Acetylcholine receptor subunit gamma (Chrng) in Rattus norvegicus

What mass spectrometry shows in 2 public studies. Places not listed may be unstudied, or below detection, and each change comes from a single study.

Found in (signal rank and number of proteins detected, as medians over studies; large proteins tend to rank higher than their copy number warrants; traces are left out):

* neurointermediate lobe of pituitary | rank 4000 of 7000 (1 study)

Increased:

* membrane-enriched fraction of rat L6 myoblast cell line differentiated into myotubes | 1 day of differentiation vs undifferentiated myoblasts | 1.9-fold (n=3)
* membrane-enriched fraction of rat L6 myoblast cell line differentiated into myotubes | 3 days of differentiation vs undifferentiated myoblasts | 1.5-fold (n=3)
* membrane-enriched fraction of rat L6 myoblast cell line differentiated into myotubes | 7-day myotubes vs undifferentiated myoblasts | 1.5-fold (n=3)